N-acetylgalactosamine kinase (GALK2) in Salmo salar

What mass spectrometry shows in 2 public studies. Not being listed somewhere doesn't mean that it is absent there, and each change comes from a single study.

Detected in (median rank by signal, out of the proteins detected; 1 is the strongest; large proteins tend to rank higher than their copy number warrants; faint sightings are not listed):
pituitary gland [no. 1100 of 9400 (1 study)]
cerebellum [no. 1300 of 9300 (1 study)]
skin mucus [no. 460 of 860 (1 study)]
telencephalon [no. 1600 of 9700 (1 study)]
optic tectum [no. 2400 of 9400 (1 study)]
medulla oblongata [no. 2600 of 9100 (1 study)]